== RNMT mRNA cap guanine-N(7) methyltransferase in Homo sapiens (entries 1 to 251 of 755) ==

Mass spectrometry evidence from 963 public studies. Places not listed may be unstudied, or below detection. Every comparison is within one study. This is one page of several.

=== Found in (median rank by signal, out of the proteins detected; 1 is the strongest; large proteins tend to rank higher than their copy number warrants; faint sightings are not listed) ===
embryoid bodies; no. 340 of 7200 (1 study)
K029A cells; no. 450 of 6600 (1 study)
MEL202 R625G-DEG cells; no. 490 of 7900 (1 study)
iPSC-derived neuronal cells; no. 510 of 7600 (1 study)
MCF7 and T47D cells; no. 600 of 7400 (1 study)
giant cell tumor of bone cells; no. 610 of 7000 (1 study)
neurons; no. 570 of 5800 (1 study)
iPSC-derived neural cells; no. 690 of 8300 (1 study)
mammary epithelial and breast cancer cell lines; no. 560 of 4300 (1 study)
SNU-C5 cells (Homo sapiens with Escherichia coli); no. 840 of 9100 (1 study)
ERα-CALUX cells; no. 630 of 4700 (1 study)
telencephalic organoids; no. 700 of 5900 (1 study)
SNU-C5 cells; no. 820 of 8000 (1 study)
imBMEP-A cells; no. 550 of 3500 (1 study)
double-positive cells; no. 720 of 5800 (1 study)
HFFF-TERT fibroblasts (Homo sapiens with Human betaherpesvirus 5); no. 860 of 7000 (2 studies, 800 to 930)
fibroblasts (Homo sapiens with Human betaherpesvirus 5); no. 860 of 6900 (1 study)
iPSC-derived dopaminergic neurons; no. 970 of 8800 (1 study)
NALM-6 cells; no. 970 of 8100 (1 study)
KBM-7 cells; no. 970 of 7500 (1 study)
cancer cell lines; no. 930 of 6900 (2 studies, 860 to 1000)
Panc 10.05 cells; no. 830 of 5500 (1 study)
ovarian clear cell carcinoma cells; no. 880 of 6100 (1 study)
fibroblasts (Homo sapiens with Murine respirovirus); no. 990 of 7300 (1 study)
OCI-Ly1 cells; no. 1100 of 7900 (1 study)
hematopoietic stem cells; no. 710 of 3500 (1 study)
HL-60 cells; no. 890 of 5400 (5 studies, 740 to 2000)
WM239A cells; no. 1000 of 7200 (1 study)
N/TERT-1 keratinocytes; no. 1000 of 6900 (1 study)
stem cell-derived cerebral organoids; no. 930 of 5600 (1 study)
TEX cells; no. 1000 of 6800 (1 study)
BLM cells; no. 1100 of 7700 (1 study)
foreskin fibroblasts; no. 1100 of 7200 (1 study)
1BR3-hTERT cells; no. 1100 of 7400 (1 study)
TIG-3 cells; no. 1000 of 6700 (1 study)
JJN-3 cells; no. 1200 of 8400 (1 study)
KYSE-270 cells; no. 1200 of 8300 (1 study)
SK-MEL-147 cells; no. 1200 of 8000 (1 study)
LP-1 cells; no. 1200 of 8100 (1 study)
Ishikawa cells; no. 1100 of 6800 (1 study)
1321N1 cells; no. 1400 of 11000 (1 study)
Huh7 cells (Homo sapiens with MERS coronavirus); no. 1200 of 6900 (1 study)
SK-MEL-239 cells; no. 970 of 4700 (1 study)
VL-17A cells; no. 1100 of 6100 (1 study)
retinal pigment epithelium; no. 1200 of 7100 (1 study)
MOLT-4 cells; no. 1100 of 5600 (2 studies, 1100 to 1200)
COR-L24 cells; no. 1400 of 8500 (1 study)
T-ALL cells; no. 1300 of 7500 (1 study)
NBL-S cells; no. 930 of 3900 (1 study)
cerebral organoids; no. 1200 of 6100 (7 studies, 850 to 2100)
SK-MEL-2 cells; no. 1200 of 6600 (1 study)
lymphoma cell lines; no. 1400 of 9100 (1 study)
HT-1080 cells; no. 1100 of 5000 (5 studies, 670 to 1700)
kidney tubular epithelial cells; no. 1500 of 9200 (1 study)
Flp-In T-REx 293 cells; no. 1400 of 8300 (1 study)
cortical plate; no. 790 of 2600 (1 study)
tumor; no. 1200 of 6200 (1 study)
neural progenitor cells; no. 1300 of 7300 (3 studies, 950 to 1600)
U2OS cells; no. 1100 of 4800 (20 studies, middle half 840 to 1500)
SK-MEL-28 cells; no. 1300 of 7000 (2 studies, 870 to 1800)
MDA-MB-468 cells; no. 1200 of 5600 (5 studies, 1000 to 2200)
OPM-2 cells; no. 1400 of 8100 (1 study)
NLF cells; no. 960 of 3600 (1 study)
naive pluripotent stem cells; no. 1100 of 4300 (1 study)
OVCAR-8 cells; no. 1300 of 6300 (2 studies, 1000 to 1500)
SK-N-SH cells (Homo sapiens with Severe acute respiratory syndrome coronavirus 2); no. 1100 of 4600 (1 study)
ARPE-19 cells; no. 1300 of 6600 (2 studies, 700 to 1900)
BT-549 cells; no. 1200 of 5900 (4 studies, 1100 to 2700)
MD55A3 cells; no. 1400 of 7700 (1 study)
trophectoderm-like cells; no. 1500 of 8600 (1 study)
AC16 cells (Homo sapiens with Severe acute respiratory syndrome coronavirus 2); no. 1100 of 4400 (1 study)
GP2d cells; no. 1300 of 6200 (1 study)
CD34+ hematopoietic stem/progenitor cells; no. 1400 of 7000 (1 study)
SW480 and SW620 cells; no. 1000 of 3700 (1 study)
iPSC-derived retinal pigment epithelium; no. 1400 of 7600 (1 study)
OVCAR-3 cells; no. 1600 of 8700 (2 studies, 1200 to 2000)
KM12C cells; no. 1400 of 6800 (1 study)
iPSC-derived midbrain progenitor cells; no. 1400 of 6700 (1 study)
LM2 cells; no. 1400 of 7400 (1 study)
A549 cells (Homo sapiens with Simian adenovirus Y25 with Severe acute respiratory syndrome coronavirus 2); no. 1400 of 6400 (1 study)
RC-K8 cells; no. 1500 of 7800 (1 study)
CD4+CCR6+ T cells; no. 1200 of 5000 (1 study)
Huh7 cells (Homo sapiens with SARS coronavirus); no. 1400 of 6500 (1 study)
U937 cells; no. 1300 of 5800 (5 studies, 1100 to 2100)
KM12L4a cells; no. 1300 of 5600 (1 study)
embryonic stem cells; no. 1500 of 7200 (5 studies, 1000 to 2500)
HK-2 cells (Homo sapiens with Severe acute respiratory syndrome coronavirus 2); no. 1200 of 4300 (1 study)
NCI-H660 cells; no. 1700 of 9500 (1 study)
SU.86.86 cells; no. 1600 of 7900 (1 study)
MRC-5 cells; no. 1400 of 5900 (1 study)
T2 cells; no. 1200 of 4700 (1 study)
SH-SY5Y cells; no. 1500 of 7300 (14 studies, middle half 1200 to 1600)
Calu-3 cells; no. 1500 of 7400 (2 studies, 1400 to 1600)
SEM cells; no. 1600 of 8100 (1 study)
B-ALL cells; no. 760 of 1800 (1 study)
induced neurons; no. 1400 of 5900 (5 studies, 1100 to 1600)
midbrain organoids; no. 1200 of 4400 (2 studies, 970 to 1400)
AML cells; no. 1400 of 5800 (4 studies, 590 to 3300)
CD4+ T cells; no. 1600 of 7700 (3 studies, 1500 to 1700)
KM12SM cells; no. 1500 of 6700 (1 study)
HMy2.C1R cells; no. 1600 of 7700 (1 study)
RPMI-8226 cells; no. 1400 of 6200 (2 studies, 1100 to 1800)
pleura; no. 1300 of 5500 (1 study)
anus; no. 920 of 2600 (1 study)
Calu-3 cells (Homo sapiens with Severe acute respiratory syndrome coronavirus 2); no. 1600 of 7400 (4 studies, 830 to 2700)
U1 cells (Homo sapiens with Human immunodeficiency virus 1); no. 1500 of 6400 (1 study)
GSC456 glioblastoma stem cells; no. 1500 of 7000 (1 study)
Kasumi-1 cells; no. 1300 of 5000 (2 studies, 700 to 1900)
NCI-H929 cells; no. 1700 of 8500 (1 study)
induced pluripotent stem cells; no. 1600 of 7300 (17 studies, middle half 1300 to 1900)
SW620 cells; no. 1500 of 6700 (4 studies, 930 to 1700)
A431 cells; no. 1500 of 6200 (4 studies, 1100 to 2800)
MDA-MB-435 cells; no. 850 of 2000 (1 study)
MRC-5 cells (Homo sapiens with Simian adenovirus Y25 with Severe acute respiratory syndrome coronavirus 2); no. 1500 of 5900 (1 study)
choroid plexus organoids; no. 1500 of 6300 (1 study)
peripheral blood mononuclear cells; no. 1500 of 5900 (5 studies, 720 to 3700)
BT-474 cells; no. 1500 of 5800 (4 studies, 760 to 2000)
SW480 cells; no. 1600 of 6900 (7 studies, 690 to 2400)
iPSC-derived neurons; no. 1600 of 6800 (6 studies, 430 to 3200)
KMS-34 cells; no. 1300 of 4700 (1 study)
UPMM2 cells; no. 1100 of 3000 (1 study)
nasal mucosa; no. 1200 of 4000 (1 study)
HFFF2 cells (Homo sapiens with Human betaherpesvirus 5); no. 1600 of 6800 (1 study)
MNT-1 cells; no. 1500 of 5800 (2 studies)
H460 cells; no. 1600 of 6500 (1 study)
fibroblasts (Homo sapiens with human cytomegalovirus); no. 1600 of 6600 (1 study)
HLE-B3 cells; no. 1400 of 4600 (1 study)
TT cells; no. 1800 of 8100 (1 study)
H1299 cells; no. 1700 of 7300 (3 studies, 950 to 2200)
iPSC-derived midbrain dopaminergic neurons; no. 1600 of 6800 (2 studies, 1500 to 1800)
RKO cells; no. 1500 of 5200 (9 studies, middle half 1400 to 1700)
Burkitt lymphoma tumor; no. 1400 of 4900 (1 study)
iPSC-derived cortical neurons; no. 1500 of 5500 (2 studies, 1200 to 1800)
PSN1 cells; no. 1900 of 8900 (1 study)
HCCLM3 cells; no. 1500 of 5800 (1 study)
Flp-In 293 cells; no. 1800 of 7700 (1 study)
451Lu cells; no. 1300 of 4000 (1 study)
A375 cells; no. 1600 of 6000 (13 studies, middle half 1500 to 2000)
RD cells (Homo sapiens with Enterovirus A71); no. 1000 of 2600 (1 study)
iPSC-derived cardiomyocyte differentiation culture; no. 1400 of 4400 (1 study)
luminal progenitor cells; no. 1600 of 5800 (1 study)
HAP1 cells; no. 1700 of 7000 (12 studies, middle half 1600 to 2000)
HFFF-TERT fibroblasts (Homo sapiens with human cytomegalovirus); no. 1600 of 5800 (1 study)
fibroblasts; no. 1700 of 7000 (4 studies, 990 to 3100)
Ewing sarcoma cells; no. 1800 of 7300 (1 study)
A375R cells; no. 1600 of 5600 (1 study)
HEK293 Flp-In cells; no. 1900 of 8400 (1 study)
K562 cells; no. 1600 of 6100 (21 studies, middle half 1600 to 2000)
Huh7 cells; no. 1800 of 7400 (9 studies, middle half 1700 to 2100)
cultured cancer cells; no. 1900 of 8300 (1 study)
cortical organoids; no. 1500 of 4900 (4 studies, 1200 to 1700)
PC-3 cells; no. 1700 of 6600 (8 studies, middle half 1500 to 2000)
Caco-2 cells (Homo sapiens with Severe acute respiratory syndrome coronavirus 2); no. 1500 of 5100 (4 studies, 1200 to 1900)
NCI-H1568 cells; no. 1800 of 7200 (1 study)
HT-29 cells; no. 1800 of 7500 (5 studies, 600 to 2200)
mesenchymal stem cells; no. 1800 of 6900 (2 studies, 1400 to 2200)
gastric cancer cell lines; no. 1800 of 7500 (1 study)
Jurkat cells; no. 1700 of 6200 (17 studies, middle half 1500 to 2400)
UPMM3 cells; no. 1200 of 3200 (1 study)
OMM2.3 cells; no. 1200 of 3300 (1 study)
A549 cells (Homo sapiens with Influenza A virus); no. 2000 of 8600 (3 studies, 1400 to 3300)
iPSC-derived cardiac cells; no. 1800 of 6800 (1 study)
pancreatic neuroendocrine neoplasm; no. 1800 of 7000 (1 study)
NCI-H1975 cells; no. 1900 of 7900 (1 study)
MEG-01 cells; no. 1800 of 7300 (2 studies, 1600 to 2100)
U-87 MG cells; no. 1900 of 7400 (3 studies, 1200 to 2000)
pancreatic cancer cells; no. 1700 of 6300 (3 studies, 1300 to 2300)
MIA PaCa-2 cells; no. 1700 of 6100 (9 studies, middle half 1500 to 2300)
Ewing sarcoma xenograft tumors (Homo sapiens with Mus musculus); no. 1600 of 5600 (1 study)
pluripotent stem cells; no. 1600 of 5600 (1 study)
iPSC-derived cardiomyocytes; no. 1700 of 6000 (7 studies, 1300 to 3000)
Huh7 cells (Homo sapiens with Severe acute respiratory syndrome coronavirus 2); no. 1700 of 5900 (2 studies)
prostate tumor orthograft (Homo sapiens with Mus musculus); no. 1200 of 3000 (1 study)
OE19 cells; no. 1300 of 3200 (1 study)
EA.hy926 cells; no. 2000 of 7900 (2 studies, 1900 to 2000)
astrocytes; no. 1600 of 5600 (1 study)
DU145 cells; no. 1700 of 6200 (2 studies, 1500 to 2000)
NCI-H23 cells; no. 1600 of 5400 (2 studies, 1400 to 1900)
neural stem cells; no. 2000 of 8400 (2 studies, 1900 to 2100)
143B cells; no. 1500 of 4500 (1 study)
T24 cells; no. 2000 of 7700 (2 studies, 1200 to 2800)
PeTa cells; no. 1400 of 3700 (1 study)
dentate gyrus; no. 1600 of 4900 (1 study)
HFFF-TERT fibroblasts; no. 1900 of 6900 (2 studies, 1600 to 2100)
EGI-1 cells; no. 1700 of 5800 (1 study)
dermal microvascular endothelial cells; no. 1800 of 6700 (2 studies, 1100 to 2600)
AC16 cells; no. 1800 of 6500 (2 studies, 1600 to 2100)
WaGa cells (Homo sapiens with Merkel cell polyomavirus); no. 1500 of 4200 (1 study)
astrocytes (Homo sapiens with Human immunodeficiency virus 1 with Severe acute respiratory syndrome coronavirus 2); no. 1700 of 5600 (1 study)
stem cell-derived islets; no. 1600 of 4700 (1 study)
HD-MB03 cells; no. 1500 of 4300 (2 studies, 1400 to 1600)
SKOV3-IP1 cells; no. 1800 of 6300 (1 study)
ventricular zone; no. 1200 of 2600 (1 study)
HFFF-TERT fibroblasts (Homo sapiens with Vaccinia virus); no. 1900 of 6900 (2 studies, 1600 to 2200)
SCC-25 cells; no. 1300 of 3300 (1 study)
iPSC-derived cardioids; no. 1600 of 4600 (1 study)
AMO-1 cells; no. 1500 of 3900 (2 studies, 1400 to 1500)
granulosa cells; no. 1800 of 5700 (1 study)
metastatic pancreatic ductal adenocarcinoma tumor; no. 1900 of 7000 (1 study)
chronic lymphocytic leukemia cells; no. 1400 of 3800 (3 studies, 1100 to 1500)
H441 cells; no. 2100 of 7700 (2 studies, 1800 to 2300)
cancer-associated fibroblasts; no. 1900 of 6700 (2 studies, 1500 to 2300)
H9 embryonic stem cells; no. 1600 of 4600 (1 study)
HCT116 cells; no. 1700 of 5300 (33 studies, middle half 1400 to 2000)
NB1 cells; no. 2100 of 8300 (2 studies, 1700 to 2600)
LUHMES cells; no. 1600 of 4700 (2 studies, 1300 to 1900)
glioma stem cells; no. 2000 of 7000 (3 studies, 2000 to 3100)
iPSC-derived astrocytes (Homo sapiens with JC polyomavirus); no. 2100 of 7600 (1 study)
MV4-11 cells; no. 2000 of 7000 (4 studies, 1200 to 2600)
pluripotent stem cell-derived neurons; no. 1500 of 4100 (1 study)
UMRC-2 cells; no. 1200 of 2400 (1 study)
THP-1 macrophages (Homo sapiens with Vaccinia virus); no. 2000 of 7200 (1 study)
LS180 cells; no. 2500 of 11000 (1 study)
MM.1S cells; no. 1800 of 5900 (7 studies, 1100 to 2400)
endometrium; no. 1500 of 4000 (1 study)
colon cancer cells; no. 1900 of 6100 (1 study)
KCNR cells; no. 2200 of 8700 (1 study)
bronchial epithelial cells (Homo sapiens with Severe acute respiratory syndrome-related coronavirus); no. 1800 of 5400 (1 study)
colon organoids; no. 1700 of 4800 (2 studies, 1000 to 2400)
prostate cancer cells; no. 2200 of 8400 (2 studies, 2000 to 2500)
astrocytes (Homo sapiens with Severe acute respiratory syndrome coronavirus 2); no. 1800 of 5600 (1 study)
osteosarcoma cells; no. 2000 of 7100 (1 study)
MelJuSo cells; no. 1700 of 5000 (2 studies, 1600 to 1800)
differentiated neural progenitor cells; no. 1900 of 5900 (1 study)
PC-3 and PC-3M cells; no. 1200 of 2600 (1 study)
pancreas; no. 1900 of 6200 (3 studies, 1500 to 2300)
293T cells (Homo sapiens with Severe acute respiratory syndrome coronavirus 2); no. 2100 of 7600 (1 study)
iPSC-derived microglia; no. 2000 of 6500 (3 studies, 1200 to 2000)
293T cells; no. 2100 of 7600 (1 study)
melanoma; no. 2100 of 7300 (3 studies, 710 to 2500)
mobilized peripheral blood CD34+ cells; no. 2200 of 8300 (1 study)
skin tumor; no. 2000 of 6500 (1 study)
A673 cells; no. 1900 of 5900 (2 studies, 1300 to 2600)
PEO1 cells; no. 2000 of 6300 (1 study)
JeKo-1 cells; no. 1800 of 5500 (1 study)
stem cell-derived cardiomyocyte aggregates; no. 1600 of 4000 (1 study)
urothelial cells; no. 2200 of 7500 (1 study)
UPMD2 cells; no. 1400 of 3200 (1 study)
LM3 cells; no. 1800 of 5300 (1 study)
A-498 cells; no. 2200 of 7400 (1 study)
DKFZ-BT40 cells; no. 1900 of 5600 (1 study)
GAMG cells; no. 2100 of 7000 (2 studies)
intrahepatic cholangiocarcinoma cell lines; no. 1300 of 2700 (1 study)
SIG-M5 cells; no. 1900 of 5800 (1 study)
DAOY cells; no. 1900 of 5900 (2 studies, 1000 to 2900)
Merkel cell carcinoma xenograft tumor (Homo sapiens with Mus musculus); no. 2600 of 11000 (1 study)
LX-2 cells; no. 2200 of 7300 (2 studies, 1900 to 2400)
bronchial epithelial cells; no. 1900 of 5500 (1 study)
SET-2 cells; no. 2000 of 5900 (1 study)
SU-DIPGXIII cells; no. 1300 of 2600 (1 study)
HEL92.1.7 cells; no. 2000 of 5800 (1 study)